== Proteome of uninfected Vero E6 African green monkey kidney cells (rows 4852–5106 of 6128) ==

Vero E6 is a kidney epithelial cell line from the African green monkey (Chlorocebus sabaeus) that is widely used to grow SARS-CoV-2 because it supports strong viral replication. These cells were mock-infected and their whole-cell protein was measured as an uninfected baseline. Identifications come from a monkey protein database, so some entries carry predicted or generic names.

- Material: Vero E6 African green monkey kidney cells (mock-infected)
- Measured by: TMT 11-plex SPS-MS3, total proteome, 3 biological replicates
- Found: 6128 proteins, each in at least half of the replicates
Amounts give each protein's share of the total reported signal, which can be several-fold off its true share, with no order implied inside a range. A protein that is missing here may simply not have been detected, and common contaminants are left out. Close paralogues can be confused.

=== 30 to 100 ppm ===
- A0A0D9R135 (HIT-type domain-containing protein)
- A0A0D9RC20 (Annexin)
- A0A0D9RJH6 (Thiolase N-terminal domain-containing protein)
- A0A0D9S142 (Protein kinase domain-containing protein)
- A0A0D9S956 (PINc domain-containing protein)
- ABCC2 (ATP binding cassette subfamily C member 2) [A0A0D9R062]
- ABHD14B (Abhydrolase domain containing 14B) [A0A0D9RN65]
- ACSL5 (Acyl-CoA synthetase long chain family member 5) [A0A0D9QYM2]
- AMOTL2 (Angiomotin like 2) [A0A0D9REJ6]
- AP1G2 (AP-1 complex subunit gamma) [A0A0D9RTS5]
- ARHGAP12 (Rho GTPase activating protein 12) [A0A0D9RGS7]
- ARHGEF11 (Rho guanine nucleotide exchange factor 11) [A0A0D9S4I9]
- ARHGEF17 (Rho guanine nucleotide exchange factor 17) [A0A0D9QVP3]
- ARHGEF18 (Rho/Rac guanine nucleotide exchange factor 18) [A0A0D9R8Y8]
- ARID2 (AT-rich interaction domain 2) [A0A0D9R346]
- ARL14EP (ADP ribosylation factor like GTPase 14 effector protein) [A0A0D9QYW7]
- ATPAF2 (ATP synthase mitochondrial F1 complex assembly factor 2) [A0A0D9R7N1]
- AXL (AXL receptor tyrosine kinase) [A0A0D9S0W1]
- BAG3 (BCL2 associated athanogene 3) [A0A0D9QXG8]
- BAP1 (Ubiquitin carboxyl-terminal hydrolase) [A0A0D9RLZ5]
- BCCIP (BRCA2 and CDKN1A interacting protein) [A0A0D9QWT9]
- BMP2K (BMP2 inducible kinase) [A0A0D9QWT8]
- BOD1L1 (Biorientation of chromosomes in cell division 1 like 1) [A0A0D9RUX2]
- BORCS6 (BLOC-1 related complex subunit 6) [A0A0D9S9A1]
- BPHL (Biphenyl hydrolase like) [A0A0D9R4H2]
- BRAT1 (BRCA1 associated ATM activator 1) [A0A0D9RYE9]
- BRWD1 (Bromodomain and WD repeat domain containing 1) [A0A0D9R7U4]
- BTBD2 (BTB domain containing 2) [A0A0D9RHI6]
- C12orf43 (Chromosome 12 open reading frame 43) [A0A0D9S4M2]
- C16orf70 (Chromosome 16 open reading frame 70) [A0A0D9QUR2]
- CAMSAP2 (Calmodulin regulated spectrin associated protein family member 2) [A0A0D9RMX0]
- CAPN5 (Calpain 5) [A0A0D9QV50]
- CARD10 (Caspase recruitment domain family member 10) [A0A0D9R4V1]
- CBX4 (Chromobox 4) [A0A0D9S4A2]
- CCDC117 (Coiled-coil domain containing 117) [A0A0D9RC54]
- CCDC127 (Coiled-coil domain containing 127) [A0A0D9RXY3]
- CCDC186 (Coiled-coil domain containing 186) [A0A0D9QYG4]
- CDC40 (Cell division cycle 40) [A0A0D9RSF3]
- CDKAL1 (CDK5 regulatory subunit associated protein 1 like 1) [A0A0D9R5R9]
- CDYL (Chromodomain Y like) [A0A0D9R4M9]
- CEPT1 (Choline/ethanolamine phosphotransferase 1) [A0A0D9S6G7]
- CERCAM (Cerebral endothelial cell adhesion molecule) [A0A0D9RP07]
- CFDP1 (Craniofacial development protein 1) [A0A0D9QUM0]
- CGREF1 (Cell growth regulator with EF-hand domain 1) [A0A0D9RB15]
- CMC2 (COX assembly mitochondrial protein) [A0A0D9S0T4]
- CNOT6L (CCR4-NOT transcription complex subunit 6 like) [A0A0D9QX23]
- CNOT7 (CCR4-NOT transcription complex subunit 7) [A0A0D9RW45]
- COI (Cytochrome c oxidase subunit 1) [Q1AL73]
- CPM (Carboxypeptidase M) [A0A0D9QW55]
- CUEDC2 (CUE domain containing 2) [A0A0D9QZF6]
- CUX1 (Homeobox protein cut-like) [A0A0D9RZP2]
- CYBRD1 (Cytochrome b reductase 1) [A0A0D9RQR0]
- DAXX (Death domain associated protein) [A0A0D9RB39]
- DCP1B (Decapping mRNA 1B) [A0A0D9RG16]
- DDX19A (DEAD-box helicase 19A) [A0A0D9QWR2]
- DDX49 (DEAD-box helicase 49) [A0A0D9QYW3]
- DDX55 (RNA helicase) [A0A0D9S537]
- DGCR8 (DGCR8 microprocessor complex subunit) [A0A0D9RHU0]
- DHCR24 (24-dehydrocholesterol reductase) [A0A0D9S765]
- DNAJA4 (DnaJ heat shock protein family (Hsp40) member A4) [A0A0D9RQU7]
- DNAJC1 (DnaJ heat shock protein family (Hsp40) member C1) [A0A0D9RJ79]
- DNAJC25 (DnaJ heat shock protein family (Hsp40) member C25) [A0A0D9RID2]
- DPM1 (Dolichol-phosphate mannosyltransferase subunit 1) [A0A0D9RRS5]
- DVL3 (Dishevelled segment polarity protein 3) [A0A0D9RM79]
- DYM (Dymeclin) [A0A0D9RZK5]
- DYNC2LI1 (Dynein cytoplasmic 2 light intermediate chain 1) [A0A0D9RKF3]
- E2F4 (E2F transcription factor 4) [A0A0D9QUY2]
- ECSIT (ECSIT signalling integrator) [A0A0D9R327]
- EEF1AKMT1 (EEF1A lysine methyltransferase 1) [A0A0D9RZV1]
- EIF6 (Eukaryotic translation initiation factor 6) [A0A0D9RDI6]
- ELP2 (Elongator acetyltransferase complex subunit 2) [A0A0D9RZA1]
- ELP5 (Elongator acetyltransferase complex subunit 5) [A0A0D9RHJ0]
- ENO2 (Enolase 2) [A0A0D9RCT5]
- ERBIN (Erbb2 interacting protein) [A0A0D9RTQ8]
- ETAA1 (ETAA1 activator of ATR kinase) [A0A0D9RQM8]
- ETNK1 (Ethanolamine kinase 1) [A0A0D9R6B2]
- FAM114A2 (Family with sequence similarity 114 member A2) [A0A0D9REL7]
- FAM171A1 (Family with sequence similarity 171 member A1) [A0A0D9RKA9]
- FBXO6 (F-box protein 6) [A0A0D9S8M1]
- FPGT (Fucose-1-phosphate guanylyltransferase) [A0A0D9S6Z7]
- FRA10AC1 (FRA10A associated CGG repeat 1) [A0A0D9R1N3]
- FTCD (Formimidoyltransferase cyclodeaminase) [A0A0D9R4G2]
- G6PC3 (Glucose-6-phosphatase) [A0A0D9S123]
- GDF15 (Growth differentiation factor 15) [A0A0D9QZ85]
- GGT7 (Gamma-glutamyltransferase 7) [A0A0D9RHR5]
- GID4 (GID complex subunit 4 homolog) [A0A0D9R7K3]
- GINS1 (GINS complex subunit 1) [A0A0D9RDF4]
- GLTP (Glycolipid transfer protein) [A0A0D9S380]
- GPN3 (GPN-loop GTPase 3) [A0A0D9S3E1]
- GPRASP2 (G protein-coupled receptor associated sorting protein 2) [A0A0D9RB13]
- GXYLT1 (Glucoside xylosyltransferase 1) [A0A0D9R435]
- HAUS7 (HAUS augmin like complex subunit 7) [A0A0D9R3Q7]
- HDDC2 (HD domain containing 2) [A0A0D9RUT9]
- HDDC3 (HD domain containing 3) [A0A0D9RWW9]
- HEATR5B (HEAT repeat containing 5B) [A0A0D9RHW4]
- HELZ (Helicase with zinc finger) [A0A0D9QVV3]
- HINT3 (Histidine triad nucleotide binding protein 3) [A0A0D9RUV4]
- HPF1 (Histone PARylation factor 1) [A0A0D9S239]
- IFT172 (Intraflagellar transport 172) [A0A0D9RCE2]
- IFT27 (Intraflagellar transport 27) [A0A0D9R698]
- IFT52 (Intraflagellar transport 52) [A0A0D9RNK3]
- IFT88 (Intraflagellar transport 88) [A0A0D9RZU3]
- IL18 (Interleukin-18) [A0A0D9S2Y6]
- ILRUN (Inflammation and lipid regulator with UBA-like and NBR1-like domains) [A0A0D9RBS3]
- IMPACT (Impact RWD domain protein) [A0A0D9RYX5]
- INSR (Tyrosine-protein kinase receptor) [A0A0D9R902]
- INTS3 (Integrator complex subunit 3) [A0A0D9S5M0]
- IQCE (IQ motif containing E) [A0A0D9RYE8]
- IRF2 (Interferon regulatory factor) [A0A0D9S2E2]
- IRF3 (Interferon regulatory factor 3) [A0A0D9S3X7]
- IRF5 (Interferon regulatory factor 5) [A0A0D9RC79]
- IRS2 (Insulin receptor substrate 2) [A0A0D9RY13]
- KDM2A (Lysine demethylase 2A) [A0A0D9R7Z1]
- KIAA2013 (KIAA2013) [A0A0D9S8L3]
- KLHL11 (Kelch like family member 11) [A0A0D9S2B2]
- L3MBTL2 (L3MBTL histone methyl-lysine binding protein 2) [A0A0D9R0K8]
- LGALS8 (Galectin) [A0A0D9RBK5]
- LLGL2 (LLGL scribble cell polarity complex component 2) [A0A0D9QXQ7]
- LMAN2L (Lectin, mannose binding 2 like) [A0A0D9RXL5]
- LPIN1 (Lipin 1) [A0A0D9R5A5]
- LRCH4 (Leucine rich repeats and calponin homology domain containing 4) [A0A0D9RZA0]
- MAP3K7 (Mitogen-activated protein kinase kinase kinase 7) [A0A0D9RXG7]
- MAP7 (Microtubule associated protein 7) [A0A0D9RWE3]
- MARS2 (Methionyl-tRNA synthetase 2, mitochondrial) [A0A0D9SBP6]
- MCAM (Melanoma cell adhesion molecule) [A0A0D9S3V0]
- MED13 (Mediator of RNA polymerase II transcription subunit 13) [A0A0D9R0S1]
- MED14 (Mediator complex subunit 14) [A0A0D9RNE0]
- MELK (Non-specific serine/threonine protein kinase) [A0A0D9REB2]
- MERTK (MER proto-oncogene, tyrosine kinase) [A0A0D9RW84]
- METTL8 (Methyltransferase-like protein) [A0A0D9RQW0]
- MIB1 (Mindbomb E3 ubiquitin protein ligase 1) [A0A0D9RYJ5]
- MID1 (Midline 1) [A0A0D9RRX5]
- MINK1 (Misshapen like kinase 1) [A0A0D9RKN8]
- MISP (Mitotic spindle positioning) [A0A0D9RJZ9]
- MLF2 (Myeloid leukemia factor 2) [A0A0D9RD80]
- MNX1 (Motor neuron and pancreas homeobox 1) [A0A0D9R288]
- MORC4 (MORC family CW-type zinc finger 4) [A0A0D9R9X2]
- MRPS17 (Small ribosomal subunit protein uS17m) [A0A0D9RUA3]
- MRPS30 (Mitochondrial ribosomal protein S30) [A0A0D9RW07]
- MTG2 (Mitochondrial ribosome associated GTPase 2) [A0A0D9RTB4]
- MTHFR (Methylenetetrahydrofolate reductase) [A0A0D9S8L7]
- MTMR14 (Myotubularin related protein 14) [A0A0D9RE90]
- NAA30 (N(alpha)-acetyltransferase 30, NatC catalytic subunit) [A0A0D9RPU7]
- NBEAL1 (Neurobeachin like 1) [A0A0D9RDA6]
- NCOA2 (Nuclear receptor coactivator) [A0A0D9RN06]
- NELFA (Negative elongation factor complex member A) [A0A0D9RT14]
- NFKB1 (Nuclear factor kappa B subunit 1) [A0A0D9QVL8]
- NHS (NHS actin remodeling regulator) [A0A0D9RQL0]
- NIF3L1 (NIF3-like protein 1) [A0A0D9REM2]
- NISCH (Nischarin) [A0A0D9RLT4]
- NIT1 (Nitrilase 1) [A0A0D9S3H0]
- NOVA2 (NOVA alternative splicing regulator 2) [A0A0D9S249]
- NPAT (Nuclear protein, coactivator of histone transcription) [A0A0D9S2H3]
- NSD3 (Nuclear receptor binding SET domain protein 3) [A0A0D9RSC6]
- NSMCE4A (Non-structural maintenance of chromosomes element 4) [A0A0D9QX71]
- NUDT19 (Nudix hydrolase 19) [A0A0D9QXN6]
- ORMDL1 (ORM1-like protein) [A0A0D9RIQ9]
- OSBPL1A (Oxysterol-binding protein) [A0A0D9RYX1]
- OTUD4 (OTU deubiquitinase 4) [A0A0D9S175]
- P2RX4 (P2X purinoceptor) [A0A0D9S4N0]
- PAFAH1B3 (Platelet activating factor acetylhydrolase 1b catalytic subunit 3) [A0A0D9S150]
- PARP10 (Poly [ADP-ribose] polymerase) [A0A0D9R914]
- PARP12 (Poly(ADP-ribose) polymerase family member 12) [A0A0D9R7E8]
- PCIF1 (PDX1 C-terminal inhibiting factor 1) [A0A0D9RQ41]
- PCNT (Pericentrin) [A0A0D9R438]
- PDE4D (Phosphodiesterase) [A0A0D9RUC1]
- PEAR1 (Platelet endothelial aggregation receptor 1) [A0A0D9S4M4]
- PEX1 (Peroxisomal biogenesis factor 1) [A0A0D9RJJ1]
- PHF23 (PHD finger protein 23) [A0A0D9RHL8]
- PHF8 (PHD finger protein 8) [A0A0D9RJ82]
- PIBF1 (Progesterone immunomodulatory binding factor 1) [A0A0D9RYF3]
- PIH1D1 (PIH1 domain containing 1) [A0A0D9S3M6]
- PIK3CA (Phosphatidylinositol 4,5-bisphosphate 3-kinase catalytic subunit) [A0A0D9RKI4]
- PIK3CD (Phosphatidylinositol 4,5-bisphosphate 3-kinase catalytic subunit) [A0A0D9S8P7]
- PIKFYVE (Phosphoinositide kinase, FYVE-type zinc finger containing) [A0A0D9RCC7]
- PKP2 (Plakophilin 2) [A0A0D9R4T8]
- PLEKHG4 (Pleckstrin homology and RhoGEF domain containing G4) [A0A0D9QV40]
- PMS1 (PMS1 homolog 1, mismatch repair system component) [A0A0D9RIQ3]
- POLR2D (RNA polymerase II subunit D) [A0A0D9RWC3]
- PPIL2 (Peptidylprolyl isomerase like 2) [A0A0D9RM34]
- PPP1R18 (Protein phosphatase 1 regulatory subunit 18) [A0A0D9R7D2]
- PRR3 (Proline rich 3) [A0A0D9R776]
- PSD3 (Pleckstrin and Sec7 domain containing 3) [A0A0D9RVY9]
- PTDSS2 (Phosphatidylserine synthase 2) [A0A0D9RF73]
- RAB5A (RAB5A, member RAS oncogene family) [A0A0D9RBS9]
- RABL6 (RAB, member RAS oncogene family like 6) [A0A0D9RTT8]
- RAD18 (RAD18 E3 ubiquitin protein ligase) [A0A0D9REG8]
- RALGAPA2 (Ral GTPase activating protein catalytic alpha subunit 2) [A0A0D9RFI0]
- RICTOR (RPTOR independent companion of MTOR complex 2) [A0A0D9RWN0]
- RIOK3 (Serine/threonine-protein kinase RIO3) [A0A0D9RYL6]
- RMND5A (Required for meiotic nuclear division 5 homolog A) [A0A0D9RUY2]
- RNASEH2C (Ribonuclease H2 subunit C) [A0A0D9R6K7]
- RNF121 (Ring finger protein 121) [A0A0D9QW22]
- RPS6KA5 (Ribosomal protein S6 kinase) [A0A0D9RG74]
- RRP1 (Ribosomal RNA processing 1) [A0A0D9R6G1]
- RUNX1 (Runt-related transcription factor) [A0A0D9R8M6]
- SBNO1 (Strawberry notch homolog 1) [A0A0D9S532]
- SCCPDH (Saccharopine dehydrogenase (putative)) [A0A0D9R9T3]
- SCRN2 (Secernin 2) [A0A0D9S3N5]
- SDC1 (Syndecan) [A0A0D9R6V1]
- SERF1A (4F5 domain-containing protein) [A0A0D9RT00]
- SERPINF1 (Serpin family F member 1) [A0A0D9RN03]
- SETD3 (Protein-histidine N-methyltransferase) [A0A0D9RDK9]
- SH3PXD2B (SH3 and PX domains 2B) [A0A0D9RB71]
- SH3RF1 (SH3 domain containing ring finger 1) [A0A0D9S229]
- SHFL (Shiftless antiviral inhibitor of ribosomal frameshifting) [A0A0D9R508]
- SIKE1 (Suppressor of IKBKE 1) [A0A0D9S677]
- SIPA1L1 (Signal induced proliferation associated 1 like 1) [A0A0D9RKF0]
- SLC25A21 (Solute carrier family 25 member 21) [A0A0D9RSF8]
- SLC30A6 (Solute carrier family 30 member 6) [A0A0D9RGI4]
- SLC38A1 (Solute carrier family 38 member 1) [A0A0D9R329]
- SLC4A2 (Anion exchange protein) [A0A0D9R2Z3]
- SLC9A3R2 (Na(+)/H(+) exchange regulatory cofactor NHE-RF) [A0A0D9RFA9]
- SNX33 (Sorting nexin) [A0A0D9RQ22]
- SPINT2 (Serine peptidase inhibitor, Kunitz type 2) [A0A0D9QVT2]
- SPRYD4 (SPRY domain containing 4) [A0A0D9QYG0]
- STAT4 (Signal transducer and activator of transcription) [A0A0D9RI15]
- STX4 (Syntaxin 4) [A0A0D9R0B6]
- SUOX (Sulfite oxidase) [A0A0D9QZ00]
- SYPL1 (Synaptophysin like 1) [A0A0D9RG92]
- TAF2 (TATA-box binding protein associated factor 2) [A0A0D9REJ7]
- TAP1 (Transporter 1, ATP binding cassette subfamily B member) [A0A0D9RAM5]
- TIMM22 (Translocase of inner mitochondrial membrane 22) [A0A0D9RP00]
- TIMM29 (Translocase of inner mitochondrial membrane 29) [A0A0D9R3J3]
- TIPIN (TIMELESS-interacting protein) [A0A0D9RL28]
- TLK1 (Tousled like kinase 1) [A0A0D9RQW9]
- TMEM259 (Transmembrane protein 259) [A0A0D9RJ76]
- TOP3B (DNA topoisomerase) [A0A0D9RMP7]
- TPRG1L (Tumor protein p63 regulated 1 like) [A0A0D9S8U6]
- TRABD (TraB domain containing) [A0A0D9QYB6]
- TRAPPC11 (Trafficking protein particle complex 11) [A0A0D9S2D2]
- TRIM37 (Tripartite motif containing 37) [A0A0D9R0K2]
- TRIM38 (Tripartite motif containing 38) [A0A0D9R6B9]
- TRPS1 (Transcriptional repressor GATA binding 1) [A0A0D9REX1]
- TTI1 (TELO2 interacting protein 1) [A0A0D9RMP3]
- TUBGCP6 (Tubulin gamma complex associated protein 6) [A0A0D9QYA8]
- TYK2 (Tyrosine-protein kinase) [A0A0D9R4G8]
- TYW5 (tRNA-yW synthesizing protein 5) [A0A0D9RG08]
- UBE3B (Ubiquitin protein ligase E3B) [A0A0D9S362]
- UQCC3 (Ubiquinol-cytochrome c reductase complex assembly factor 3) [A0A0D9R2V3]
- USF1 (Upstream transcription factor 1) [A0A0D9S3I6]
- USP19 (Ubiquitin specific peptidase 19) [A0A0D9RRN7]
- USP34 (Ubiquitin specific peptidase 34) [A0A0D9RQ07]
- USP42 (Ubiquitin specific peptidase 42) [A0A0D9RYQ6]
- USP6NL (USP6 N-terminal like) [A0A0D9RLR4]
- VEZF1 (Vascular endothelial zinc finger 1) [A0A0D9R005]
- VPS8 (VPS8 subunit of CORVET complex) [A0A0D9RNB3]
- VRK3 (VRK serine/threonine kinase 3) [A0A0D9S485]
- WDCP (WD repeat and coiled coil containing) [A0A0D9R7P1]
- WDR35 (WD repeat-containing protein 35) [A0A0D9R6R9]
- WDR83 (WD repeat domain 83) [A0A0D9R2Q8]
- WRNIP1 (WRN helicase interacting protein 1) [A0A0D9R4D2]
- XXYLT1 (Xyloside xylosyltransferase 1) [A0A0D9R8U5]
- ZBTB14 (Zinc finger and BTB domain containing 14) [A0A0D9RYC5]
- ZPR1 (ZPR1 zinc finger) [A0A0D9S386]